# Proteome of FANS-sorted neuronal nuclei from mouse hippocampus [1-525 of 3154]

Frozen hippocampi from adult mice carrying a Camk2a-driven, tamoxifen-inducible Cre and a Cre-dependent Sun1-GFP reporter were homogenized, and their nuclei were released and stained with DAPI. The Sun1-GFP fusion sits in the nuclear envelope of recombined cells, which are mainly excitatory forebrain neurons. GFP- and DAPI-positive neuronal nuclei were isolated by fluorescence-activated nuclear sorting. Sorts ranging from 12,000 to 500,000 nuclei were analysed and are combined here.

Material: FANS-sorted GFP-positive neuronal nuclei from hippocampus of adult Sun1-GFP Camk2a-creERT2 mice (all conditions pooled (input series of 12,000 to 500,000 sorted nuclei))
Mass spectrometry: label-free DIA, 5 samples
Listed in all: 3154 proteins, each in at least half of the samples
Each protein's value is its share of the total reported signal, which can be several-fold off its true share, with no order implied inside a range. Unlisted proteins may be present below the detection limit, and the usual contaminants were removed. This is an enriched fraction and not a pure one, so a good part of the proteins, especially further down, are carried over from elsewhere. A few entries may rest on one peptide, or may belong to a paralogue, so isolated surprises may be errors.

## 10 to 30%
H2bc26 (Histone H2B type 3-B).

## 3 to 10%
H2ax (Histone H2AX); H3f4 (Histone H3); H4c1 (Histone H4).

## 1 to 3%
H1-2 (Histone H1.2); H2az1/H2az2 (Histone H2A.Z); Hnrnpa2b1 (Heterogeneous nuclear ribonucleoproteins A2/B1); Hnrnpu (Heterogeneous nuclear ribonucleoprotein U); Macroh2a1 (Core histone macro-H2A.1).

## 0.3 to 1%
Actb (Isoform of P60710, Actin, beta); Alyref (THO complex subunit 4); Dhx9 (Isoform of O70133, RNA helicase); Fbll1 (RNA 2'-O-methyltransferase FBLL1); H1-0 (Histone H1.0); H1-4 (Histone H1.4); H1-5 (Histone H1.5); H2bc3 (Histone H2B type 1-B); Hnrnpa3 (Heterogeneous nuclear ribonucleoprotein A3); Hnrnpc (Heterogeneous nuclear ribonucleoproteins C1/C2); Hnrnpd (Heterogeneous nuclear ribonucleoprotein D0); Hnrnpdl (Isoform of Q9Z130, Heterogeneous nuclear ribonucleoprotein D-like); Hnrnph2 (Heterogeneous nuclear ribonucleoprotein H2); Hnrnpk (Heterogeneous nuclear ribonucleoprotein K); Hnrnpl (Isoform of Q8R081, Heterogeneous nuclear ribonucleoprotein L); Hnrnpr (Heterogeneous nuclear ribonucleoprotein R); Hnrnpul2 (Heterogeneous nuclear ribonucleoprotein U-like protein 2); Hp1bp3 (Heterochromatin protein 1-binding protein 3); Lmna (Prelamin-A/C); Lmnb1 (Lamin-B1); Lmnb2 (Lamin-B2); Matr3 (Matrin-3); Mecp2 (Methyl-CpG-binding protein 2); Myef2 (Myelin expression factor 2); Rbmxl1 (RNA binding motif protein, X-linked-like-1); Srsf7 (Serine/arginine-rich splicing factor 7); Thy1 (Thy-1 membrane glycoprotein); Tuba3a (Tubulin alpha-3 chain); Tubb2a (Tubulin beta-2A chain).
Tubb3 (Tubulin beta-3 chain); Tubb4a (Tubulin beta-4A chain).

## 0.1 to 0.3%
Acin1 (Apoptotic chromatin condensation inducer in the nucleus); Actbl2 (Beta-actin-like protein 2); Atp4a (Potassium-transporting ATPase alpha chain 1); Atp5f1b (ATP synthase F(1) complex catalytic subunit beta, mitochondrial); Bclaf1 (Bcl-2-associated transcription factor 1); Camk2b (Isoform of P28652, calcium/calmodulin-dependent protein kinase); Cbx3 (Isoform of P23198, Cbx3 protein); Cox4i1 (Cytochrome c oxidase subunit 4 isoform 1, mitochondrial); Cox5a (Cytochrome c oxidase subunit 5A, mitochondrial); Ddx39b (Spliceosome RNA helicase Ddx39b); Ddx5 (Probable ATP-dependent RNA helicase DDX5); Elavl1 (ELAV-like protein 1); Elavl3 (ELAV-like protein 3); Elavl4 (ELAV-like protein 4); Fbl (rRNA 2'-O-methyltransferase fibrillarin); Gfap (Glial fibrillary acidic protein); Gnai1 (Guanine nucleotide-binding protein G(i) subunit alpha-1); H2ac20/Hist2h2aa1 (Histone H2A type 2-C); H2ac21 (Histone H2A type 2-B); H2ac4/H2ac6/H2ac7/… (Histone H2A type 1-B); H3-5/H3-3a (Histone H3.3C).
Hba-a1 (Isoform of P01942, Alpha globin 1); Hmg20a (High mobility group protein 20A); Hnrnpa0 (Heterogeneous nuclear ribonucleoprotein A0); Hnrnpa1 (Isoform of P49312, Heterogeneous nuclear ribonucleoprotein A1); Hnrnpab (Heterogeneous nuclear ribonucleoprotein A/B); Hnrnpm (Heterogeneous nuclear ribonucleoprotein M); Hspa2 (Heat shock-related 70 kDa protein 2); Hspa8 (Heat shock cognate 71 kDa protein); Ilf2 (Interleukin enhancer-binding factor 2); Ilf3 (Interleukin enhancer-binding factor 3); Ina (Alpha-internexin); Khdrbs1 (KH domain-containing, RNA-binding, signal transduction-associated protein 1); Khdrbs3 (KH domain-containing, RNA-binding, signal transduction-associated protein 3); Macroh2a2 (Core histone macro-H2A.2); Nolc1 (Isoform of E9Q5C9, Nucleolar and coiled-body phosphoprotein 1); Nop10 (H/ACA ribonucleoprotein complex subunit 3); Nop56 (Isoform of Q9D6Z1, NOP56 ribonucleoprotein); Pura (Transcriptional activator protein Pur-alpha); Rbbp4 (Histone-binding protein RBBP4); Rbm14 (RNA-binding protein 14); Rps27a (Ubiquitin-ribosomal protein eS31 fusion protein).
Safb (Scaffold attachment factor B1); Sap18b (Isoform of O55128, Histone deacetylase complex subunit SAP18); Sf3a1 (Splicing factor 3A subunit 1); Sf3b2 (Splicing factor 3B subunit 2); Sf3b3 (Splicing factor 3B subunit 3); Slc25a4 (ADP/ATP translocase 1); Smu1 (WD40 repeat-containing protein SMU1); Snca (Alpha-synuclein); Snrnp40 (U5 small nuclear ribonucleoprotein 40 kDa protein); Snrpb/Snrpn (Small nuclear ribonucleoprotein-associated protein B); Snrpd1 (Small nuclear ribonucleoprotein Sm D1); Snrpg (Small nuclear ribonucleoprotein G); Snu13 (NHP2-like protein 1); Snw1 (Isoform of Q9CSN1, SNW domain-containing protein 1); Son (Isoform of Q9QX47, Son DNA binding protein); Srrm2 (Serine/arginine repetitive matrix protein 2); Srsf1 (Serine/arginine-rich splicing factor 1); Srsf3 (Serine/arginine-rich splicing factor 3); Srsf6 (Serine/arginine-rich splicing factor 6); Ssb (Lupus La protein homolog); Sugp2 (SURP and G-patch domain-containing protein 2).
Sumo1 (Small ubiquitin-related modifier 1); Sun1 (SUN domain-containing protein 1); Syncrip (Heterogeneous nuclear ribonucleoprotein Q); Tardbp (Isoform of Q921F2, TAR DNA binding protein); Thrap3 (Thyroid hormone receptor-associated protein 3); Tra2b (Transformer-2 protein homolog beta); Tuba1a (Tubulin alpha-1A chain); Tubb4b (Tubulin beta-4B chain); Tubb5 (Tubulin beta-5 chain); Vamp2 (Vesicle-associated membrane protein 2); Vdac1 (Non-selective voltage-gated ion channel VDAC1); Zfr (Zinc finger RNA-binding protein).

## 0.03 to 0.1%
Actl6b (Actin-like protein 6B); Ahctf1 (Protein ELYS); Akap8l (A-kinase anchor protein 8-like); Alb (Albumin); Aldoa (Fructose-bisphosphate aldolase A); Arl6ip6 (ADP-ribosylation factor-like protein 6-interacting protein 6); Atp1a1 (Sodium/potassium-transporting ATPase subunit alpha-1); Atp1a3 (Sodium/potassium-transporting ATPase subunit alpha-3); Atp1b1 (Sodium/potassium-transporting ATPase subunit beta-1); Atp5f1a (ATP synthase F(1) complex subunit alpha, mitochondrial); Atp5pd (ATP synthase peripheral stalk subunit d, mitochondrial); Atp6v0a1 (V-type proton ATPase 116 kDa subunit a 1); Atp6v1a (V-type proton ATPase catalytic subunit A); Atp6v1b2 (V-type proton ATPase subunit B, brain isoform); Atrx (Transcriptional regulator ATRX); Banf1 (Barrier-to-autointegration factor); Basp1 (Brain acid soluble protein 1); Baz1b (Tyrosine-protein kinase BAZ1B); Bcas2 (Pre-mRNA-splicing factor SPF27); Bcl11b (B-cell lymphoma/leukemia 11B); Bud31 (Protein BUD31 homolog); C1qbp (Complement component 1 Q subcomponent-binding protein, mitochondrial); Calm1/Calm2/Calm3 (Calmodulin-1); Camk2a (Calcium/calmodulin-dependent protein kinase type II subunit alpha).
Cbx1 (Chromobox protein homolog 1); Cbx5 (Chromobox protein homolog 5); Ccar2 (Cell cycle and apoptosis regulator protein 2); Cdc40 (Pre-mRNA-processing factor 17); Cdc42 (Cell division control protein 42 homolog); Cdc5l (Cell division cycle 5-like protein); Celf2 (Isoform of Q9Z0H4, CUGBP, Elav-like family member 2); Chd5 (Chromodomain-helicase-DNA-binding protein 5); Cherp (Calcium homeostasis endoplasmic reticulum protein); Cirbp (Cold-inducible RNA-binding protein); Cltc (Clathrin heavy chain 1); Cnp (2',3'-cyclic-nucleotide 3'-phosphodiesterase); Coil (Coilin); Cox5b (Cytochrome c oxidase subunit 5B, mitochondrial); Cox6a1 (Cytochrome c oxidase subunit 6A1, mitochondrial); Cox6c (Cytochrome c oxidase subunit 6C); Cox7a2 (Cytochrome c oxidase subunit 7A2, mitochondrial); Cox7c (Cytochrome c oxidase subunit 7C, mitochondrial); Cplx2 (Complexin-2); Cracdl (Capping protein inhibiting regulator of actin like); Ddx17 (Probable ATP-dependent RNA helicase DDX17); Ddx3x (ATP-dependent RNA helicase DDX3X); Dhx15 (ATP-dependent RNA helicase DHX15); Dlg2 (Disks large homolog 2).
Dlg4 (Disks large homolog 4); Dnm1 (Isoform of P39053, dynamin GTPase); Dpysl2 (Dihydropyrimidinase-related protein 2); Dynll1 (Dynein light chain 1, cytoplasmic); Dynll2 (Dynein light chain 2, cytoplasmic); Eef1a2 (Elongation factor 1-alpha 2); Eftud2 (116 kDa U5 small nuclear ribonucleoprotein component); Eif4a3 (Eukaryotic initiation factor 4A-III); Elavl2 (Isoform of Q60899, ELAV-like protein); Eny2 (Transcription and mRNA export factor ENY2); Erh (Enhancer of rudimentary homolog); Fyttd1 (UAP56-interacting factor); Gapdh (Glyceraldehyde-3-phosphate dehydrogenase); Gar1 (H/ACA ribonucleoprotein complex subunit 1); Glyr1 (Isoform of Q922P9, Cytokine-like nuclear factor N-PAC); Gnao1 (Guanine nucleotide-binding protein G(o) subunit alpha); Gnb1 (Guanine nucleotide-binding protein G(I)/G(S)/G(T) subunit beta-1); Gnb2 (Guanine nucleotide-binding protein G(I)/G(S)/G(T) subunit beta-2); Gnb4 (Guanine nucleotide-binding protein subunit beta-4); Gng2 (Guanine nucleotide-binding protein G(I)/G(S)/G(O) subunit gamma-2); Gpm6a (Neuronal membrane glycoprotein M6-a); H2bc23 (Isoform of P10853, Histone H2B); Hbb-bs (Beta-globin); Hdac1 (Histone deacetylase 1).
Hnrnpf (Heterogeneous nuclear ribonucleoprotein F); Hnrnph3 (Isoform of D3Z3N4, Heterogeneous nuclear ribonucleoprotein H3); Hnrnpll (Heterogeneous nuclear ribonucleoprotein L-like); Ik (Protein Red); Immt (MICOS complex subunit Mic60); Khdrbs2 (KH domain-containing, RNA-binding, signal transduction-associated protein 2); Kpnb1 (Importin subunit beta-1); Lsamp (Limbic system-associated membrane protein); Magoh/Magohb (Protein mago nashi homolog); Mdh2 (Malate dehydrogenase, mitochondrial); Mfap1a/Mfap1b (Microfibrillar-associated protein 1A); Mobp (Myelin-associated oligodendrocyte basic protein); Mta1 (Isoform of Q8K4B0, Metastasis associated 1); Mta2 (Metastasis-associated protein MTA2); Mtco2 (Cytochrome c oxidase subunit 2); Ncl (Nucleolin); Ncoa5 (Isoform of Q91W39, Nuclear receptor coactivator 5); Ndufa13 (NADH dehydrogenase [ubiquinone] 1 alpha subcomplex subunit 13); Ndufb4 (NADH dehydrogenase [ubiquinone] 1 beta subcomplex subunit 4); Ndufb5 (NADH dehydrogenase [ubiquinone] 1 beta subcomplex subunit 5, mitochondrial); Ndufc2 (NADH dehydrogenase [ubiquinone] 1 subunit C2); Ndufs6 (NADH dehydrogenase [ubiquinone] iron-sulfur protein 6, mitochondrial); Nefh (Neurofilament heavy polypeptide); Nefl (Neurofilament light polypeptide).
Nefm (Neurofilament medium polypeptide); Nono (Non-POU domain-containing octamer-binding protein); Nop58 (Nucleolar protein 58); Npm1 (Nucleophosmin); Nsf (Vesicle-fusing ATPase); Numa1 (Nuclear mitotic apparatus protein 1); Nup133 (Nuclear pore complex protein Nup133); Nup205 (Isoform of B9EJ54, Nucleoporin 205); Nup214 (Nuclear pore complex protein Nup214); Nup35 (Nucleoporin NUP35); Nup37 (Nucleoporin Nup37); Nup43 (Nucleoporin Nup43); Nup62 (Nuclear pore glycoprotein p62); Nup93 (Nuclear pore complex protein Nup93); Nup98 (Nuclear pore complex protein Nup98-Nup96); Pabpn1 (Polyadenylate-binding protein 2); Phf5a (PHD finger-like domain-containing protein 5A); Phip (Isoform of Q8VDD9, Pleckstrin homology domain interacting protein); Plrg1 (Pleiotropic regulator 1); Pnn (Isoform of O35691, Pinin); Ppia (Peptidyl-prolyl cis-trans isomerase A); Ppig (Peptidyl-prolyl cis-trans isomerase G); Ppil1 (Peptidyl-prolyl cis-trans isomerase-like 1); Ppp3ca (Protein phosphatase 3 catalytic subunit alpha).
Prdx5 (Peroxiredoxin-5, mitochondrial); Prox1 (Prospero homeobox protein 1); Prpf19 (Pre-mRNA-processing factor 19); Prpf3 (U4/U6 small nuclear ribonucleoprotein Prp3); Prpf8 (Pre-mRNA-processing-splicing factor 8); Psip1 (PC4 and SFRS1-interacting protein); Ptbp1 (Polypyrimidine tract-binding protein 1); Ptbp2 (Polypyrimidine tract-binding protein 2); Ptbp3 (Polypyrimidine tract-binding protein 3); Purb (Transcriptional regulator protein Pur-beta); Rae1 (mRNA export factor); Raly (RNA-binding protein Raly); Ranbp2 (E3 SUMO-protein ligase RanBP2); Rangap1 (Ran GTPase-activating protein 1); Rbbp7 (Histone-binding protein RBBP7); Rbfox2 (RNA binding protein fox-1 homolog 2); Rbm17 (Splicing factor 45); Rbm39 (RNA-binding protein 39); Rbm8a (RNA-binding protein 8A); Rbmx (RNA-binding motif protein, X chromosome); Ring1 (E3 ubiquitin-protein ligase RING1); Rnps1 (RNA-binding protein with serine-rich domain 1); Rpl12 (Large ribosomal subunit protein uL11); Rpl5 (Large ribosomal subunit protein uL18).
Rrs1 (Ribosome biogenesis regulatory protein homolog); Rsl1d1 (Ribosomal L1 domain-containing protein 1); Rtn4 (Reticulon-4); Ruvbl1 (RuvB-like 1); Ruvbl2 (RuvB-like 2); Safb2 (Scaffold attachment factor B2); Sf3a2 (Isoform of Q62203, Splicing factor 3a, subunit 2); Sf3a3 (Splicing factor 3A subunit 3); Sf3b1 (Isoform of Q99NB9, Splicing factor 3b, subunit 1); Sfpq (Splicing factor, proline- and glutamine-rich); Slc1a2 (Excitatory amino acid transporter 2); Slc25a5 (ADP/ATP translocase 2); Sltm (SAFB-like transcription modulator); Smarca5 (SWI/SNF-related matrix-associated actin-dependent regulator of chromatin subfamily A member 5); Smarcc2 (Isoform of Q6PDG5, SWI/SNF related, matrix associated, actin dependent regulator of chromatin, subfamily c, member 2); Smarce1 (SWI/SNF-related matrix-associated actin-dependent regulator of chromatin subfamily E member 1); Smc1a (Structural maintenance of chromosomes protein 1A); Sncb (Beta-synuclein); Snrnp200 (U5 small nuclear ribonucleoprotein 200 kDa helicase); Snrpa1 (U2 small nuclear ribonucleoprotein A'); Snrpd2 (Small nuclear ribonucleoprotein Sm D2); Snrpd3 (Small nuclear ribonucleoprotein Sm D3); Spire1 (Protein spire homolog 1); Sptan1 (Isoform of P16546, Spectrin alpha, non-erythrocytic 1).
Sptbn1 (Spectrin beta chain, non-erythrocytic 1); Sptbn2 (Spectrin beta chain); Srsf10 (Serine/arginine-rich splicing factor 10); Srsf12 (Isoform of Q8C8K3, Serine and arginine-rich splicing factor 12); Strbp (Spermatid perinuclear RNA-binding protein); Stxbp1 (Syntaxin-binding protein 1); Supt6h (Transcription elongation factor SPT6); Syn1 (Synapsin-1); Syn2 (Synapsin-2); Syne1 (Nesprin-1); Syp (Synaptophysin); Tcf20 (Transcription factor 20); Tcf4 (Transcription factor 4); Tfam (Transcription factor A, mitochondrial); Top2b (DNA topoisomerase 2-beta); Tp53bp1 (TP53-binding protein 1); Tpm3 (Isoform of P21107, Tropomyosin 3, gamma); Tpr (Nucleoprotein TPR); Tra2a (Isoform of Q6PFR5, Transformer 2 alpha); Trim28 (Transcription intermediary factor 1-beta); Tuba4a (Isoform of P68368, Tubulin, alpha 4A); Tubb2b (Tubulin beta-2B chain); U2af2 (Splicing factor U2AF 65 kDa subunit); Ube2i (SUMO-conjugating enzyme UBC9).
Uqcrc1 (Cytochrome b-c1 complex subunit 1, mitochondrial); Uqcrc2 (Cytochrome b-c1 complex subunit 2, mitochondrial); Vdac2 (Non-selective voltage-gated ion channel VDAC2); Wbp11 (WW domain-binding protein 11); Ylpm1 (Isoform of Q9R0I7, YLP motif containing 1); Ywhag (14-3-3 protein gamma); Zfp638 (Isoform of Q61464, Zinc finger protein 638); Znf326 (DBIRD complex subunit ZNF326); Znf512 (Zinc finger protein 512).

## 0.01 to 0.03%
Aco2 (Aconitate hydratase, mitochondrial); Actn1 (Alpha-actinin-1); Add1 (Alpha-adducin); Ahdc1 (Transcription factor Gibbin); Ap2s1 (AP-2 complex subunit sigma); Atp1a2 (Sodium/potassium-transporting ATPase subunit alpha-2); Atp2b1 (Plasma membrane calcium-transporting ATPase 1); Atp5me (ATP synthase F(0) complex subunit e, mitochondrial); Atp5mg (ATP synthase F(0) complex subunit g, mitochondrial).
Atp5mj (ATP synthase F(0) complex subunit j, mitochondrial); Atp5mk (ATP synthase F(0) complex subunit k, mitochondrial); Atp5pb (ATP synthase peripheral stalk subunit b, mitochondrial); Atp6v1e1 (V-type proton ATPase subunit E 1); Bcl11a (BCL11 transcription factor A); Bin1 (Myc box-dependent-interacting protein 1); Brd9 (Bromodomain-containing protein 9); Bsn (Protein bassoon); Capza2 (F-actin-capping protein subunit alpha-2).
Champ1 (Chromosome alignment-maintaining phosphoprotein 1); Chd3 (DNA helicase); Chd4 (Isoform of Q6PDQ2, DNA helicase); Chtop (Chromatin target of PRMT1 protein); Cisd1 (CDGSH iron-sulfur domain-containing protein 1); Ckb (Creatine kinase B-type); Clta (Clathrin light chain A); Cntn1 (Contactin-1); Cox6b1 (Cytochrome c oxidase subunit 6B1).
Crmp1 (Dihydropyrimidinase-related protein 1); Cs (Citrate synthase, mitochondrial); Ctcf (Transcriptional repressor CTCF); Cwc15 (Spliceosome-associated protein CWC15 homolog); Cyc1 (Cytochrome c1, heme protein, mitochondrial); Dbn1 (Drebrin); Ddx18 (ATP-dependent RNA helicase DDX18); Ddx23 (RNA helicase); Ddx50 (ATP-dependent RNA helicase DDX50).
Dkc1 (H/ACA ribonucleoprotein complex subunit DKC1); Dnttip2 (Deoxynucleotidyltransferase terminal-interacting protein 2); Eno1 (Alpha-enolase); Ep400 (E1A-binding protein p400); Epb41l2 (Isoform of O70318, Epb4.1l2 protein); Erlin2 (Erlin-2); Gatad2b (Transcriptional repressor p66-beta); Glul (Glutamine synthetase); Gpd2 (Glycerol-3-phosphate dehydrogenase, mitochondrial).
H1-1 (Histone H1.1); H2bc18 (Histone H2B type 2-B); Hdac2 (Isoform of P70288, Histone deacetylase 2); Hk1 (Hexokinase-1); Hnrnph1 (Heterogeneous nuclear ribonucleoprotein H); Hsp90aa1 (Heat shock protein HSP 90-alpha); Hsp90ab1 (Heat shock protein HSP 90-beta); Hspa5 (Endoplasmic reticulum chaperone BiP); Icam5 (Intercellular adhesion molecule 5).
Idh3a (Isocitrate dehydrogenase [NAD] subunit alpha, mitochondrial); Imp4 (U3 small nucleolar ribonucleoprotein protein IMP4); Iqsec1 (Isoform of Q8R0S2, IQ motif and Sec7 domain 1); Lrrc7 (Leucine-rich repeat-containing protein 7); Lsm2 (U6 snRNA-associated Sm-like protein LSm2); Map1a (Microtubule-associated protein 1A); Map1b (Microtubule-associated protein 1B); Map2 (Isoform of P20357, Microtubule-associated protein); Map6 (Microtubule-associated protein 6).
Mapt (Microtubule-associated protein tau); Mbd3 (Methyl-CpG-binding domain protein 3); Mcm3ap (Germinal-center associated nuclear protein); Mog (Myelin-oligodendrocyte glycoprotein); Ncam1 (Isoform of P13595, Neural cell adhesion molecule 1); Ncdn (Neurochondrin); Ndufa10 (NADH dehydrogenase [ubiquinone] 1 alpha subcomplex subunit 10, mitochondrial); Ndufa6 (NADH dehydrogenase [ubiquinone] 1 alpha subcomplex subunit 6); Ndufa8 (NADH dehydrogenase [ubiquinone] 1 alpha subcomplex subunit 8).
Ndufa9 (NADH dehydrogenase [ubiquinone] 1 alpha subcomplex subunit 9, mitochondrial); Ndufb1 (NADH dehydrogenase [ubiquinone] 1 beta subcomplex subunit 1); Ndufb8 (NADH dehydrogenase [ubiquinone] 1 beta subcomplex subunit 8, mitochondrial); Ndufs1 (NADH-ubiquinone oxidoreductase 75 kDa subunit, mitochondrial); Ndufv1 (NADH dehydrogenase [ubiquinone] flavoprotein 1, mitochondrial); Neurod2 (Neurogenic differentiation factor 2); Nfasc (Isoform of Q810U3, Neurofascin); Nhp2 (H/ACA ribonucleoprotein complex subunit 2); Nifk (MKI67 FHA domain-interacting nucleolar phosphoprotein).
Nol8 (Nucleolar protein 8); Nop2 (Isoform of Q922K7, NOP2 nucleolar protein); Nptn (Neuroplastin); Nsd1 (Isoform of O88491, Nuclear receptor-binding SET-domain protein 1); Nup107 (Nuclear pore complex protein Nup107); Nup153 (Nuclear pore complex protein Nup153); Nup58 (Nucleoporin p58/p45); Nup85 (Nuclear pore complex protein Nup85); Nxf1 (Nuclear RNA export factor 1).
Ogt (UDP-N-acetylglucosamine--peptide N-acetylglucosaminyltransferase 110 kDa subunit); Omg (Oligodendrocyte-myelin glycoprotein); Palm (Paralemmin-1); Pbrm1 (Isoform of Q8BSQ9, Polybromo 1); Pcbp1 (Poly(rC)-binding protein 1); Pdha1 (Pyruvate dehydrogenase E1 component subunit alpha, somatic form, mitochondrial); Pdhb (Pyruvate dehydrogenase E1 component subunit beta, mitochondrial); Pgk1 (Phosphoglycerate kinase 1); Phb1 (Prohibitin 1).
Phf14 (PHD finger protein 14); Phf3 (PHD finger protein 3); Picalm (Phosphatidylinositol-binding clathrin assembly protein); Pkm (Pyruvate kinase PKM); Plec (Plectin); Plp1 (Myelin proteolipid protein); Poldip3 (Polymerase delta-interacting protein 3); Polr2a (DNA-directed RNA polymerase II subunit RPB1); Polr2b (DNA-directed RNA polymerase II subunit RPB2).
Polr2c (DNA-directed RNA polymerase II subunit RPB3); Polr2h (DNA-directed RNA polymerases I, II, and III subunit RPABC3); Polr2i (DNA-directed RNA polymerase II subunit RPB9); Polr2k (DNA-directed RNA polymerases I, II, and III subunit RPABC4); Pom121 (Nuclear envelope pore membrane protein POM 121); Ppp1ca (Serine/threonine-protein phosphatase PP1-alpha catalytic subunit); Pqbp1 (Polyglutamine-binding protein 1); Prkcg (Protein kinase C gamma type); Prp4k (Serine/threonine-protein kinase PRP4 homolog).
Prpf4 (U4/U6 small nuclear ribonucleoprotein Prp4); Prpf40a (Pre-mRNA-processing factor 40 homolog A); Prpf6 (Pre-mRNA-processing factor 6); Prrt2 (Proline-rich transmembrane protein 2); Psd3 (Isoform of Q2PFD7, Pleckstrin and Sec7 domain containing 3); Pspc1 (Paraspeckle component 1); Rab10 (Ras-related protein Rab-10); Rab3a (Ras-related protein Rab-3A); Rab3b (Ras-related protein Rab-3B).
Rac1 (Ras-related C3 botulinum toxin substrate 1); Rai1 (Retinoic acid-induced protein 1); Ralyl (RNA-binding Raly-like protein); Ran (GTP-binding nuclear protein Ran); Rap1a (Ras-related protein Rap-1A); Rbfox1 (RNA binding protein fox-1 homolog 1); Rbfox3 (RNA binding protein fox-1 homolog 3); Rbm15 (RNA-binding protein 15); Rbm15b (Putative RNA-binding protein 15B).
Rbm22 (Pre-mRNA-splicing factor RBM22); Rbm25 (RNA-binding protein 25); Rbm42 (RNA-binding protein 42); Rbm5 (RNA-binding protein 5); Rcc1 (Regulator of chromosome condensation); Riox1 (Ribosomal oxygenase 1); Rnf2 (E3 ubiquitin-protein ligase RING2); Rpl3 (Large ribosomal subunit protein uL3); Rpl7 (Large ribosomal subunit protein uL30).
Rps12 (Isoform of P63323, 40S ribosomal protein S12); Rps14 (Small ribosomal subunit protein uS11); Rps20 (Small ribosomal subunit protein uS10); Rps4x (Small ribosomal subunit protein eS4); Rrp9 (U3 small nucleolar RNA-interacting protein 2); Rsf1 (Remodeling and spacing factor 1); Sarnp (SAP domain-containing ribonucleoprotein); Scaf1 (Splicing factor, arginine/serine-rich 19); Scai (Protein SCAI).
Seh1l (Nucleoporin SEH1); Senp7 (Sentrin-specific protease 7); Sf3b6 (Splicing factor 3B subunit 6); Sfxn3 (Sideroflexin-3); Sh3gl1 (Endophilin-A2); Smarcb1 (SWI/SNF-related matrix-associated actin-dependent regulator of chromatin subfamily B member 1); Smarcd1 (SWI/SNF-related matrix-associated actin-dependent regulator of chromatin subfamily D member 1); Smc3 (Structural maintenance of chromosomes protein 3); Smchd1 (Structural maintenance of chromosomes flexible hinge domain-containing protein 1).
Snap25 (Synaptosomal-associated protein 25); Snrnp70 (U1 small nuclear ribonucleoprotein 70 kDa); Snrpb2 (U2 small nuclear ribonucleoprotein B''); Snrpc (U1 small nuclear ribonucleoprotein C); Snrpe (Small nuclear ribonucleoprotein E); Snrpf (Small nuclear ribonucleoprotein F); Sod1 (Superoxide dismutase [Cu-Zn]); Srcin1 (Isoform of Q9QWI6, SRC kinase signaling inhibitor 1); Srrt (Serrate RNA effector molecule homolog).
Srsf4 (Isoform of Q8VE97, Serine and arginine-rich splicing factor 4); Srsf5 (Serine/arginine-rich splicing factor 5); Ssrp1 (FACT complex subunit SSRP1); Stx1b (Syntaxin-1B); Supt16 (Isoform of Q920B9, FACT complex subunit); Supt5h (Transcription elongation factor SPT5); Sv2a (Synaptic vesicle glycoprotein 2A); Syngap1 (Ras/Rap GTPase-activating protein SynGAP); Syngr3 (Synaptogyrin-3).
Syt1 (Synaptotagmin-1); Thoc1 (THO complex subunit 1); Thoc2 (THO complex subunit 2); Tmem201 (Transmembrane protein 201); Tmpo (Lamina-associated polypeptide 2, isoforms beta/delta/epsilon/gamma); Tmsb4x (Thymosin beta-4); Tpi1 (Triosephosphate isomerase); Tppp (Tubulin polymerization-promoting protein); Trappc3 (Trafficking protein particle complex subunit 3).
Trip12 (E3 ubiquitin-protein ligase TRIP12); Txn (Thioredoxin); U2af1 (Splicing factor U2AF 35 kDa subunit); U2surp (U2 snRNP-associated SURP motif-containing protein); Ubtf (Isoform of P25976, Upstream binding transcription factor, RNA polymerase I); Uqcrfs1 (Cytochrome b-c1 complex subunit Rieske, mitochondrial); Uqcrh (Cytochrome b-c1 complex subunit 6, mitochondrial); Uqcrq (Cytochrome b-c1 complex subunit 8); Wiz (Isoform of O88286, Widely-interspaced zinc finger motifs).
Xrn2 (5'-3' exoribonuclease 2); Ythdc1 (YTH domain-containing protein 1); Ywhab (14-3-3 protein beta/alpha); Ywhaz (14-3-3 protein zeta/delta); Zbtb20 (Zinc finger and BTB domain-containing protein 20); Zc3h14 (Zinc finger CCCH domain-containing protein 14); Zfp983 (Zinc finger protein 983); Zmat2 (Zinc finger matrin-type protein 2); Zmat4 (Zinc finger matrin-type protein 4).
Zmynd11 (Zinc finger MYND domain-containing protein 11); Zmynd8 (Zinc finger, MYND-type containing 8).

Core and linker histones, including macroH2A.1 and H2A.Z, lead the list together with many hnRNPs, SR splicing factors and nuclear lamins A/C, B1 and B2, as expected for a chromatin-rich preparation. MeCP2, which is especially abundant in neuronal nuclei, also ranks high. Tubulins, beta-actin and the surface glycoprotein Thy-1 point to some carryover of cytoskeletal and membrane material attached to the sorted nuclei.